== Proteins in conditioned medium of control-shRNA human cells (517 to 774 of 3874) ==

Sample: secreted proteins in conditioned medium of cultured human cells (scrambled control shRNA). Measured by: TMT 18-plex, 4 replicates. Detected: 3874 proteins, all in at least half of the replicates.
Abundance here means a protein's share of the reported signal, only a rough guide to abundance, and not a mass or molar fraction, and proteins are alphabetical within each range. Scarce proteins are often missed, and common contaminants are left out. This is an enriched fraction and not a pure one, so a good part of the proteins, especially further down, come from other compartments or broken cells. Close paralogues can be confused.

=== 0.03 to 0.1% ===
* GANAB – Neutral alpha-glucosidase AB
* RANBP1 – Ran-specific GTPase-activating protein

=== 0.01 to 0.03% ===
* ACY1 – Aminoacylase-1 | usual location: cytoplasm
* ADAM10 – Disintegrin and metalloproteinase domain-containing protein 10 | usual location: cell membrane and Golgi
* ADPRS – ADP-ribosylhydrolase ARH3 | usual location: nucleus and cytoplasm
* ADSL – Adenylosuccinate lyase
* ADSS2 – Adenylosuccinate synthetase isozyme 2 | usual location: cytoplasm and mitochondrion
* AIMP1 – Aminoacyl tRNA synthase complex-interacting multifunctional protein 1 | usual location: nucleus and cytoplasm
* AK1 – Adenylate kinase isoenzyme 1 | usual location: cytoplasm
* AK2 – Adenylate kinase 2, mitochondrial | usual location: mitochondrion
* ALDH9A1 – 4-trimethylaminobutyraldehyde dehydrogenase | usual location: cytoplasm and cytosol
* ANP32A – Acidic leucine-rich nuclear phosphoprotein 32 family member A | usual location: nucleus and cytoplasm
* ANXA1 – Annexin A1 | usual location: nucleus and cytoplasm
* AP2A2 – AP-2 complex subunit alpha-2 | usual location: cell membrane and membrane
* AP2M1 – AP-2 complex subunit mu | usual location: cell membrane and membrane
* APEH – Acylamino-acid-releasing enzyme | usual location: cytoplasm
* ARF3 – ADP-ribosylation factor 3 | usual location: Golgi and cytoplasm
* ARF5 – ADP-ribosylation factor 5 | usual location: Golgi and cytoplasm
* ARHGAP35 – Rho GTPase-activating protein 35 | usual location: cytoplasm and cytoskeleton
* ARHGDIB – Rho GDP-dissociation inhibitor 2 | usual location: cytoplasm and cytosol
* ARPC1B – Actin-related protein 2/3 complex subunit 1B | usual location: cytoplasm and cytoskeleton
* ASAH1 – Acid ceramidase | usual location: lysosome and secreted
* ATP1A1 – Sodium/potassium-transporting ATPase subunit alpha-1 | usual location: cell membrane and basolateral cell membrane
* B4GAT1 – Beta-1,4-glucuronyltransferase 1 | usual location: Golgi
* BMP1 – Bone morphogenetic protein 1 | usual location: Golgi and secreted
* CAP2 – Adenylyl cyclase-associated protein 2 | usual location: cell membrane
* CAPNS1 – Calpain small subunit 1 | usual location: cytoplasm and cell membrane
* CAST – Calpastatin
* CAT – Catalase | usual location: peroxisome
* CBR1 – Carbonyl reductase [NADPH] 1 | usual location: cytoplasm
* CCDC124 – Coiled-coil domain-containing protein 124 | usual location: cytoplasm and cytoskeleton
* CD55 – Complement decay-accelerating factor | usual location: cell membrane and secreted
* CD9 – CD9 antigen | usual location: cell membrane and membrane
* CDC37 – Hsp90 co-chaperone Cdc37 | usual location: cytoplasm
* CHORDC1 – Cysteine and histidine-rich domain-containing protein 1
* CKAP5 – Cytoskeleton-associated protein 5 | usual location: cytoplasm and cytoskeleton
* CLIC4 – Chloride intracellular channel protein 4 | usual location: cytoplasm and cytoskeleton
* CLTA – Clathrin light chain A | usual location: cytoplasmic vesicle membrane and membrane
* CLTB – Clathrin light chain B | usual location: cytoplasmic vesicle membrane and membrane
* CLTCL1 – Clathrin heavy chain 2 | usual location: cytoplasmic vesicle membrane and membrane
* CMBL – Carboxymethylenebutenolidase homolog | usual location: cytoplasm and cytosol
* COL12A1 – Collagen alpha-1(XII) chain | usual location: secreted and extracellular space
* COPB2 – Coatomer subunit beta' | usual location: cytoplasm and cytosol
* COPG1 – Coatomer subunit gamma-1 | usual location: cytoplasm and Golgi
* CPVL – Probable serine carboxypeptidase CPVL
* CRIM1 – Cysteine-rich motor neuron 1 protein | usual location: secreted and cell membrane
* CRYZ – Quinone oxidoreductase | usual location: cytoplasm
* CSDE1 – Cold shock domain-containing protein E1 | usual location: cytoplasm and stress granule
* CSF1 – Macrophage colony-stimulating factor 1 | usual location: cell membrane and secreted
* CSRP1 – Cysteine and glycine-rich protein 1 | usual location: nucleus
* CSTB – Cystatin-B | usual location: cytoplasm and nucleus
* CTSB – Cathepsin B | usual location: lysosome and melanosome
* CUL1 – Cullin-1
* DAG1 – Dystroglycan 1 | usual location: secreted and extracellular space
* DCTN1 – Dynactin subunit 1 | usual location: cytoplasm and cytoskeleton
* DDAH2 – Putative hydrolase DDAH2 | usual location: cytoplasm and mitochondrion
* DDT – D-dopachrome decarboxylase | usual location: cytoplasm
* DHX15 – ATP-dependent RNA helicase DHX15 | usual location: nucleus and nucleolus
* DNAJB1 – DnaJ homolog subfamily B member 1 | usual location: cytoplasm and nucleus
* DNAJC8 – DnaJ homolog subfamily C member 8 | usual location: nucleus
* DNAJC9 – DnaJ homolog subfamily C member 9 | usual location: nucleus and cytoplasm
* DNM1L – Dynamin-1-like protein | usual location: cytoplasm and cytosol
* DNM2 – Dynamin-2 | usual location: cytoplasm and cytoskeleton
* DTYMK – Thymidylate kinase
* DUT – Deoxyuridine 5'-triphosphate nucleotidohydrolase, mitochondrial | usual location: nucleus and mitochondrion
* EGFR – Epidermal growth factor receptor | usual location: cell membrane and endoplasmic reticulum
* EHD1 – EH domain-containing protein 1 | usual location: recycling endosome membrane and early endosome membrane
* EIF2S3 – Eukaryotic translation initiation factor 2 subunit 3 | usual location: cytoplasm and cytosol
* EIF3E – Eukaryotic translation initiation factor 3 subunit E | usual location: cytoplasm and nucleus
* EIF5B – Eukaryotic translation initiation factor 5B | usual location: cytoplasm
* EIF6 – Eukaryotic translation initiation factor 6 | usual location: cytoplasm and nucleus
* ELAVL1 – ELAV-like protein 1 | usual location: cytoplasm and nucleus
* EPDR1 – Mammalian ependymin-related protein 1 | usual location: lysosome and secreted
* EXT1 – Exostosin-1 | usual location: Golgi and endoplasmic reticulum
* FABP5 – Fatty acid-binding protein 5 | usual location: cytoplasm and nucleus
* FAH – Fumarylacetoacetase
* FDPS – Farnesyl pyrophosphate synthase | usual location: cytoplasm
* FEN1 – Flap endonuclease 1 | usual location: nucleus and nucleolus
* FUS – RNA-binding protein FUS | usual location: nucleus
* GALNT7 – N-acetylgalactosaminyltransferase 7 | usual location: Golgi
* GBA1 – Lysosomal acid glucosylceramidase | usual location: lysosome
* GCN1 – Stalled ribosome sensor GCN1 | usual location: cytoplasm
* GFPT1 – Glutamine--fructose-6-phosphate aminotransferase [isomerizing] 1
* GFUS – GDP-L-fucose synthase
* GLG1 – Golgi apparatus protein 1 | usual location: Golgi and cytoplasm
* GLRX3 – Glutaredoxin-3 | usual location: cytoplasm and cytosol
* GM2A – Ganglioside GM2 activator | usual location: lysosome
* GMFB – Glia maturation factor beta
* GMPR2 – GMP reductase 2
* GNPDA2 – Glucosamine-6-phosphate deaminase 2 | usual location: cytoplasm
* GRPEL1 – GrpE protein homolog 1, mitochondrial | usual location: mitochondrion
* GSPT1 – Eukaryotic peptide chain release factor GTP-binding subunit ERF3A
* GSR – Glutathione reductase, mitochondrial | usual location: mitochondrion and cytoplasm
* GUSB – Beta-glucuronidase | usual location: lysosome
* H2AC7 – Histone H2A type 1-D | usual location: nucleus and chromosome
* H2AX – Histone H2AX | usual location: nucleus and chromosome
* H2AZ1 – Histone H2A.Z | usual location: nucleus and chromosome
* HDGF – Hepatoma-derived growth factor | usual location: nucleus and cytoplasm
* HLA-C – HLA class I histocompatibility antigen, C alpha chain | usual location: cell membrane and endoplasmic reticulum
* HMGA1 – High mobility group protein HMG-I/HMG-Y | usual location: nucleus and chromosome
* HMGB1 – High mobility group protein B1 | usual location: nucleus and chromosome
* HMGN2 – Non-histone chromosomal protein HMG-17 | usual location: nucleus and cytoplasm
* HMGN4 – High mobility group nucleosome-binding domain-containing protein 4 | usual location: nucleus
* HNRNPA0 – Heterogeneous nuclear ribonucleoprotein A0 | usual location: nucleus
* HNRNPAB – Heterogeneous nuclear ribonucleoprotein A/B | usual location: nucleus and cytoplasm
* HNRNPUL2 – Heterogeneous nuclear ribonucleoprotein U-like protein 2 | usual location: nucleus
* HSPB1 – Heat shock protein beta-1 | usual location: cytoplasm and nucleus
* HTRA1 – Serine protease HTRA1 | usual location: cell membrane and secreted
* HYOU1 – Hypoxia up-regulated protein 1 | usual location: endoplasmic reticulum
* IDH1 – Isocitrate dehydrogenase [NADP] cytoplasmic | usual location: cytoplasm and cytosol
* IGFBP1 – Insulin-like growth factor-binding protein 1 | usual location: secreted
* IMPA1 – Inositol monophosphatase 1 | usual location: cytoplasm
* ISG15 – Ubiquitin-like protein ISG15 | usual location: cytoplasm and secreted
* JAG1 – Protein jagged-1 | usual location: membrane and cell membrane
* KCTD12 – BTB/POZ domain-containing protein KCTD12 | usual location: presynaptic cell membrane and postsynaptic cell membrane
* LGMN – Legumain | usual location: lysosome
* LRP1 – Prolow-density lipoprotein receptor-related protein 1 | usual location: cell membrane and membrane
* MAGOHB – Protein mago nashi homolog 2 | usual location: nucleus
* MAN2B1 – Lysosomal alpha-mannosidase | usual location: lysosome
* MARS1 – Methionine--tRNA ligase, cytoplasmic | usual location: cytoplasm and cytosol
* MCAM – Cell surface glycoprotein MUC18 | usual location: membrane
* METAP2 – Methionine aminopeptidase 2 | usual location: cytoplasm
* MMP14 – Matrix metalloproteinase-14 | usual location: cell membrane and melanosome
* MYDGF – Myeloid-derived growth factor | usual location: secreted and endoplasmic reticulum
* MYL9 – Myosin regulatory light polypeptide 9 | usual location: cytoplasm and cytoskeleton
* NAA25 – N-alpha-acetyltransferase 25, NatB auxiliary subunit | usual location: cytoplasm
* NANS – N-acetylneuraminate-9-phosphate synthase
* NAXE – NAD(P)H-hydrate epimerase | usual location: mitochondrion and secreted
* NEDD8 – Ubiquitin-like protein NEDD8 | usual location: nucleus
* NIF3L1 – NIF3-like protein 1 | usual location: cytoplasm and nucleus
* NONO – Non-POU domain-containing octamer-binding protein | usual location: nucleus and nucleolus
* NPLOC4 – Nuclear protein localization protein 4 homolog | usual location: cytoplasm and cytosol
* NSF – Vesicle-fusing ATPase | usual location: cytoplasm
* NUCB2 – Nucleobindin-2 | usual location: Golgi and membrane
* NUCKS1 – Nuclear ubiquitous casein and cyclin-dependent kinase substrate 1 | usual location: nucleus and chromosome
* PAK2 – Serine/threonine-protein kinase PAK 2 | usual location: cytoplasm and nucleus
* PCBP1 – Poly(rC)-binding protein 1 | usual location: nucleus and cytoplasm
* PCBP2 – Poly(rC)-binding protein 2 | usual location: nucleus and cytoplasm
* PDLIM5 – PDZ and LIM domain protein 5 | usual location: postsynaptic density and presynapse
* PFDN2 – Prefoldin subunit 2 | usual location: nucleus and cytoplasm
* PGK2 – Phosphoglycerate kinase 2 | usual location: cytoplasm
* PGM3 – Phosphoacetylglucosamine mutase
* PITPNA – Phosphatidylinositol transfer protein alpha isoform | usual location: cytoplasm and nucleus
* PPIL1 – Peptidyl-prolyl cis-trans isomerase-like 1 | usual location: nucleus
* PPP2CA – Serine/threonine-protein phosphatase 2A catalytic subunit alpha isoform | usual location: cytoplasm and nucleus
* PPP2CB – Serine/threonine-protein phosphatase 2A catalytic subunit beta isoform | usual location: cytoplasm and nucleus
* PRCP – Lysosomal Pro-X carboxypeptidase | usual location: lysosome
* PRDX5 – Peroxiredoxin-5, mitochondrial | usual location: mitochondrion and cytoplasm
* PREP – Prolyl endopeptidase | usual location: cytoplasm
* PRKACA – cAMP-dependent protein kinase catalytic subunit alpha | usual location: cytoplasm and cell membrane
* PRKDC – DNA-dependent protein kinase catalytic subunit | usual location: nucleus and nucleolus
* PROS1 – Vitamin K-dependent protein S | usual location: secreted
* PRPF19 – Pre-mRNA-processing factor 19 | usual location: nucleus and nucleoplasm
* PRPS1 – Ribose-phosphate pyrophosphokinase 1
* PRPS2 – Ribose-phosphate pyrophosphokinase 2
* PSMB4 – Proteasome subunit beta type-4 | usual location: cytoplasm and nucleus
* PSMB7 – Proteasome subunit beta type-7 | usual location: cytoplasm and nucleus
* PSMC1 – 26S proteasome regulatory subunit 4 | usual location: cytoplasm and nucleus
* PSMC2 – 26S proteasome regulatory subunit 7 | usual location: cytoplasm
* PSMC4 – 26S proteasome regulatory subunit 6B | usual location: cytoplasm and nucleus
* PSMC6 – 26S proteasome regulatory subunit 10B | usual location: cytoplasm and nucleus
* PSMD1 – 26S proteasome non-ATPase regulatory subunit 1
* PSMD11 – 26S proteasome non-ATPase regulatory subunit 11 | usual location: nucleus and cytoplasm
* PSMD12 – 26S proteasome non-ATPase regulatory subunit 12
* PSMD6 – 26S proteasome non-ATPase regulatory subunit 6
* PSMD9 – 26S proteasome non-ATPase regulatory subunit 9
* PSME3 – Proteasome activator complex subunit 3 | usual location: nucleus and cytoplasm
* PSPC1 – Paraspeckle component 1 | usual location: nucleus and nucleolus
* PTBP1 – Polypyrimidine tract-binding protein 1 | usual location: nucleus
* PTGES3 – Prostaglandin E synthase 3 | usual location: cytoplasm
* PTK7 – Inactive tyrosine-protein kinase 7 | usual location: membrane and cell junction
* PTPN11 – Tyrosine-protein phosphatase non-receptor type 11 | usual location: cytoplasm and nucleus
* PTPRF – Receptor-type tyrosine-protein phosphatase F | usual location: membrane
* PTX3 – Pentraxin-related protein PTX3 | usual location: secreted
* PUF60 – Poly(U)-binding-splicing factor PUF60 | usual location: nucleus
* PVR – Poliovirus receptor | usual location: cell membrane and secreted
* RAB10 – Ras-related protein Rab-10 | usual location: cytoplasmic vesicle membrane and Golgi
* RAB11A – Ras-related protein Rab-11A | usual location: cell membrane and endosome membrane
* RAB11B – Ras-related protein Rab-11B | usual location: recycling endosome membrane and cytoplasmic vesicle
* RAB1B – Ras-related protein Rab-1B | usual location: cytoplasm and membrane
* RAB35 – Ras-related protein Rab-35 | usual location: cell membrane and membrane
* RAB7A – Ras-related protein Rab-7a | usual location: cytoplasmic vesicle and phagosome membrane
* RAB8A – Ras-related protein Rab-8A | usual location: cell membrane and Golgi
* RAB8B – Ras-related protein Rab-8B | usual location: cell membrane and cytoplasmic vesicle
* RAD23A – UV excision repair protein RAD23 homolog A | usual location: nucleus
* RBM8A – RNA-binding protein 8A | usual location: nucleus and cytoplasm
* RCN1 – Reticulocalbin-1 | usual location: endoplasmic reticulum
* RHOA – Transforming protein RhoA | usual location: cell membrane and cytoplasm
* RNASET2 – Ribonuclease T2 | usual location: secreted and lysosome
* RPA1 – Replication protein A 70 kDa DNA-binding subunit | usual location: nucleus and pml body
* RPIA – Ribose-5-phosphate isomerase
* RPL10A – Large ribosomal subunit protein uL1 | usual location: cytoplasm
* RPL15 – Large ribosomal subunit protein eL15 | usual location: cytoplasm
* RPL19 – Large ribosomal subunit protein eL19 | usual location: cytoplasm
* RPL35A – Large ribosomal subunit protein eL33 | usual location: cytoplasm
* RPL7 – Large ribosomal subunit protein uL30 | usual location: cytoplasm
* RPL8 – Large ribosomal subunit protein uL2 | usual location: cytoplasm
* RPLP2 – Large ribosomal subunit protein P2
* RPS13 – Small ribosomal subunit protein uS15 | usual location: cytoplasm and nucleus
* RPS16 – Small ribosomal subunit protein uS9 | usual location: cytoplasm and nucleus
* RPS18 – Small ribosomal subunit protein uS13 | usual location: cytoplasm
* RPS2 – Small ribosomal subunit protein uS5 | usual location: cytoplasm and nucleus
* RPS21 – Small ribosomal subunit protein eS21 | usual location: cytoplasm and cytosol
* RPS3A – Small ribosomal subunit protein eS1 | usual location: cytoplasm and nucleus
* RPS4X – Small ribosomal subunit protein eS4, X isoform | usual location: cytoplasm and nucleus
* RPS7 – Small ribosomal subunit protein eS7 | usual location: cytoplasm and cytoskeleton
* RSU1 – Ras suppressor protein 1
* S100A11 – Protein S100-A11 | usual location: cytoplasm and nucleus
* S100A13 – Protein S100-A13 | usual location: cytoplasm and secreted
* SARS1 – Serine--tRNA ligase, cytoplasmic | usual location: cytoplasm and nucleus
* SDF4 – 45 kDa calcium-binding protein | usual location: Golgi and cytoplasm
* SEC24C – Protein transport protein Sec24C | usual location: cytoplasmic vesicle and copii-coated vesicle membrane
* SEC31A – Protein transport protein Sec31A | usual location: cytoplasm and cytoplasmic vesicle
* SEPTIN11 – Septin-11 | usual location: cytoplasm and cytoskeleton
* SEPTIN7 – Septin-7 | usual location: cytoplasm and chromosome
* SERPINE2 – Glia-derived nexin | usual location: secreted and extracellular space
* SERPINF1 – Pigment epithelium-derived factor | usual location: secreted and melanosome
* SERPINH1 – Serpin H1 | usual location: endoplasmic reticulum
* SKP1 – S-phase kinase-associated protein 1
* SLC3A2 – Amino acid transporter heavy chain SLC3A2 | usual location: apical cell membrane and cell membrane
* SNRNP200 – U5 small nuclear ribonucleoprotein 200 kDa helicase | usual location: nucleus
* SNX6 – Sorting nexin-6 | usual location: early endosome and early endosome membrane
* SRM – Spermidine synthase
* SRSF6 – Serine/arginine-rich splicing factor 6 | usual location: nucleus
* SUPT16H – FACT complex subunit SPT16 | usual location: nucleus and chromosome
* SUPT5H – Transcription elongation factor SPT5 | usual location: nucleus
* SWAP70 – Switch-associated protein 70 | usual location: cytoplasm and cell membrane
* TAF15 – TATA-binding protein-associated factor 2N | usual location: nucleus and cytoplasm
* TFG – Protein TFG | usual location: endoplasmic reticulum
* THBS2 – Thrombospondin-2
* TIPRL – TIP41-like protein | usual location: cytoplasm
* TMOD2 – Tropomodulin-2 | usual location: cytoplasm and cytoskeleton
* TNPO1 – Transportin-1 | usual location: cytoplasm and nucleus
* TPP1 – Tripeptidyl-peptidase 1 | usual location: lysosome and melanosome
* TPR – Nucleoprotein TPR | usual location: nucleus and nuclear pore complex
* TRAP1 – Heat shock protein 75 kDa, mitochondrial | usual location: mitochondrion
* TRIM25 – E3 ubiquitin/ISG15 ligase TRIM25 | usual location: cytoplasm and stress granule
* TRIM28 – Transcription intermediary factor 1-beta | usual location: nucleus
* TWF1 – Twinfilin-1 | usual location: cytoplasm and cytoskeleton
* TXNDC17 – Thioredoxin domain-containing protein 17 | usual location: cytoplasm
* TXNDC5 – Thioredoxin domain-containing protein 5 | usual location: endoplasmic reticulum
* TXNL1 – Thioredoxin-like protein 1 | usual location: cytoplasm and nucleus
* U2AF2 – Splicing factor U2AF 65 kDa subunit | usual location: nucleus
* UAP1 – UDP-N-acetylhexosamine pyrophosphorylase | usual location: cytoplasm and cytosol
* UBA2 – SUMO-activating enzyme subunit 2 | usual location: cytoplasm and nucleus
* UBE2K – Ubiquitin-conjugating enzyme E2 K | usual location: cytoplasm
* UBLCP1 – Ubiquitin-like domain-containing CTD phosphatase 1 | usual location: nucleus
* UCHL3 – Ubiquitin carboxyl-terminal hydrolase isozyme L3 | usual location: cytoplasm
* UNC80 – Protein unc-80 homolog | usual location: cell membrane
* USO1 – General vesicular transport factor p115 | usual location: cytoplasm and cytosol
* USP5 – Ubiquitin carboxyl-terminal hydrolase 5 | usual location: cytoplasm and stress granule
* VAT1 – Synaptic vesicle membrane protein VAT-1 homolog | usual location: cytoplasm and mitochondrion
* VBP1 – Prefoldin subunit 3 | usual location: cytoplasm and nucleus
* VPS35 – Vacuolar protein sorting-associated protein 35 | usual location: cytoplasm and membrane
* XPNPEP1 – Xaa-Pro aminopeptidase 1 | usual location: cytoplasm and cytosol
* XPO1 – Exportin-1 | usual location: cytoplasm and nucleus
* XRN2 – 5'-3' exoribonuclease 2 | usual location: nucleus and nucleolus
* YARS1 – Tyrosine--tRNA ligase, cytoplasmic | usual location: cytoplasm and nucleus